Title: Cricetulus griseus I79_012003 (Omega-amidase NIT2) [G3HMN4]

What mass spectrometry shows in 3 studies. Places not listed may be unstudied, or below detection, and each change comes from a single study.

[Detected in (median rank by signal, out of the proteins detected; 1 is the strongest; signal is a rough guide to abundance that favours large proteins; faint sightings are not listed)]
CHO-K1 cells | no. 770 of 2700 (2 studies, 600 to 950)
CHO cells | no. 830 of 1200 (1 study)
CHO-K1GS cells | no. 2500 of 4700 (1 study)